Title: Octanoyltransferase LipM (lipM) in Staphylococcus aureus

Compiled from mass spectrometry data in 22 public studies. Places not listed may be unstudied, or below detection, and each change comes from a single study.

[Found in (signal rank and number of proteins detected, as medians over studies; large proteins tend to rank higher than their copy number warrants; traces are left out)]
* cultured cells: #500 of 1400 (19 studies, middle half 470 to 610)

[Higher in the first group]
* Staphylococcus aureus NCTC 8325 bacteria adhered to 3D-printed Ti-6Al-4V ELI surfaces for 8 h | TiO2 nanotube surface vs plain 3D-printed titanium surface | 2.1-fold (n=3)

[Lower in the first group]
* secreted proteins from Staphylococcus aureus USA300 LAC cultures grown in TSB | 6 h vs 3 h of growth | 2.2-fold (n=4)
* Staphylococcus aureus JE2 (MRSA) cultures grown on agar | growth in milk vs growth on BHI | 1.6-fold (n=5)
* Staphylococcus aureus JE2 (MRSA) cultures grown on agar | growth in milk vs growth on bovine serum | 1.6-fold (n=5)

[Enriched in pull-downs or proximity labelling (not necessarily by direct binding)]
* probe-labelled Staphylococcus aureus USA300 cells, avidin pull-down | probe Cl-PM-P1 10 µM vs DMSO | 3-fold (n=4)
* streptavidin pull-downs of desthiobiotin-clicked proteins from Staphylococcus aureus NCTC 8325 cells | MpPPyneOX probe pull-down vs DMSO control pull-down | 2.1-fold (n=3)